Title: AT3G45050 protein (At3g45050) in Arabidopsis thaliana [AT3G45050]

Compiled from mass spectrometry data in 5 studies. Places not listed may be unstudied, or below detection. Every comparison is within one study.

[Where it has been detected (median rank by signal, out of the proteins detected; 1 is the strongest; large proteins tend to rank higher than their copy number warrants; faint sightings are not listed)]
whole plant | #2000 of 7500 (2 studies, 1300 to 2600)
seedling | #3200 of 6500 (2 studies, 2900 to 3500)

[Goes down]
pNHP1 line vs wild type, in leaves of 28-day-old Arabidopsis thaliana plants: 2.5-fold (n=3)